Title: Sus scrofa XP_001929141.1 ubiquinone biosynthesis monooxygenase COQ6, mitochondrial

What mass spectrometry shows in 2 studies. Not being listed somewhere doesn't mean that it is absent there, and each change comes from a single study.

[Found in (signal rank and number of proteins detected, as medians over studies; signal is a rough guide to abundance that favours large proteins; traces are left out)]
- skeletal muscle (thigh)  rank 540 of 1700 (1 study)
- skeletal muscle (upper arm)  rank 530 of 1600 (1 study)
- heart  rank 530 of 1300 (2 studies, 350 to 710)
- skeletal muscle  rank 1000 of 1800 (2 studies, 690 to 1400)

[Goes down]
- DMD exon 52 deletion vs wild type, younger than 1 week, in skeletal muscle of domestic pigs: 2x (n=4)